## SAOUHSC_02811 – RelA_SpoT domain-containing protein, Staphylococcus aureus

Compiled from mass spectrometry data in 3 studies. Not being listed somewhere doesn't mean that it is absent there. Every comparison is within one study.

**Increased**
ciprofloxacin-resistant vs ciprofloxacin-sensitive strain, both in TSB medium — ciprofloxacin-resistant Staphylococcus aureus (strain NCTC 8325 background) vs ciprofloxacin-sensitive Staphylococcus aureus (strain NCTC 8325 background) — 1.5-fold (n=3)
3.13 µM I16 vs DMSO, exponential phase — Staphylococcus aureus NCTC 8325 cultures in exponential growth phase — 1.9-fold (n=3)
3.13 µM I16 vs DMSO, stationary phase — Staphylococcus aureus NCTC 8325 cultures in stationary growth phase — 2.4-fold (n=3)

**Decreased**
monensin-resistant mutant 2 vs susceptible parent strain — Staphylococcus aureus USA300 JE2 strains grown in Mueller-Hinton broth — 3-fold (n=2)
monensin-resistant mutant 3 vs susceptible parent strain — Staphylococcus aureus USA300 JE2 strains grown in Mueller-Hinton broth — 2.1-fold (n=2)
monensin-resistant mutant 4 vs susceptible parent strain — Staphylococcus aureus USA300 JE2 strains grown in Mueller-Hinton broth — 2.1-fold (n=2)